Bacteroides thetaiotaomicron Xaa-Pro aminopeptidase (BT_2522)

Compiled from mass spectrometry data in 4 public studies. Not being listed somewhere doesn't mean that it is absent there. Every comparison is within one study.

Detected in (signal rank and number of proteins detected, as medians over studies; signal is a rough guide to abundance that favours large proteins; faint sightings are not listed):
  cultured cells (Bacteroides thetaiotaomicron with Agathobacter rectalis) [#170 of 2000 (1 study)]
  cultured cells [#240 of 1900 (4 studies, 59 to 400)]

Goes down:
  Bacteroides thetaiotaomicron VPI-5482 cultures in minimal medium; soy protein vs glucose as sole carbon source: 1.5x (n=3)